Danio rerio pcbd1 (Pterin-4-alpha-carbinolamine dehydratase)

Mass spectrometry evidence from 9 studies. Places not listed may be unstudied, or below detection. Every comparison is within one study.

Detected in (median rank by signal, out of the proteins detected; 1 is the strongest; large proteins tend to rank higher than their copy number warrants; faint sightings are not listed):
* endothelial cells | rank 440 of 2000 (1 study)
* PAC2 cells | rank 970 of 6400 (1 study)
* larval trunk | rank 1500 of 5700 (1 study)
* embryo | rank 1400 of 2700 (2 studies, 1000 to 1700)
* sperm | rank 2200 of 4700 (1 study)
* eye | rank 1800 of 2700 (1 study)
* atrium | rank 3000 of 5300 (1 study)

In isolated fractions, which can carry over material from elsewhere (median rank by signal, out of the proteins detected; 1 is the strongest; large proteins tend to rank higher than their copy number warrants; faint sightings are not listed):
* lens, cortex | rank 190 of 1600 (1 study)
* lens, nucleus | rank 190 of 1500 (1 study)